## Arabidopsis thaliana Ubiquinol oxidase 1c, mitochondrial (AOX1C) [O22048]

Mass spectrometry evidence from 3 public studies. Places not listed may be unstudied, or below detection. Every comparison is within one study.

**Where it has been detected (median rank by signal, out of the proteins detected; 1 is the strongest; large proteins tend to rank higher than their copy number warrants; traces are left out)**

- cultured cells	no. 710 of 3500 (1 study)
- cell suspension culture	no. 2500 of 4800 (1 study)

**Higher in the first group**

- ciaf1-1 mutant vs wild type Col-0 — leaves of mature rosette of Arabidopsis thaliana — 2.1-fold (n=2)

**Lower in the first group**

- phosphate vs phosphate-starved — Arabidopsis thaliana suspension cell cultures — 3.4-fold (n=4)
- phosphate vs phosphite — Arabidopsis thaliana suspension cell cultures — 3.1-fold (n=4)